Metabolites identified in a cell pellet extract of the thermophilic cyanobacterium Mastigocladus laminosus SAG 4.84

Mastigocladus laminosus is a thermophilic, branching, heterocyst-forming cyanobacterium. Pelleted cultured cells were extracted and profiled by reversed-phase LC-MS/MS. The work belonged to a screen of cyanobacterial extracts for ligands of the protease chymotrypsin. Compound names come from library matching of fragment spectra.

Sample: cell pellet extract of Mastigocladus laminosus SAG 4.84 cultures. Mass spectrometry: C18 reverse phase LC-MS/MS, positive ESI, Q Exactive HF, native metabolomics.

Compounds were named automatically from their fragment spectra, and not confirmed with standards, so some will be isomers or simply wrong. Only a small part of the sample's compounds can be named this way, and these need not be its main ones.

Arginine
Biopterin
Ergothioneine
gamma-Glutamylmethionine
Glu-Tyr
Lumazine
Methionine

Two of the matches are pteridines: biopterin and lumazine. Cyanobacteria are known to accumulate pterins, often as glycosides. Free arginine and methionine were also matched.